# Uncharacterized protein (GLYMA_10G042000) in Glycine max

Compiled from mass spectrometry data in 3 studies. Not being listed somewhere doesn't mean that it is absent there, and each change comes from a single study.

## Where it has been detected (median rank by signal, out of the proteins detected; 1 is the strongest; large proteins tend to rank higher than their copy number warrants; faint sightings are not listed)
leaf — rank 240 of 4500 (2 studies, 30 to 450)
root — rank 2100 of 5500 (1 study)

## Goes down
roots including hypocotyl of 4-day-old soybean seedlings, flooding-tolerant mutant line; flooding (2 days) vs non-flooded, in mutant line: 1.7x (n=3)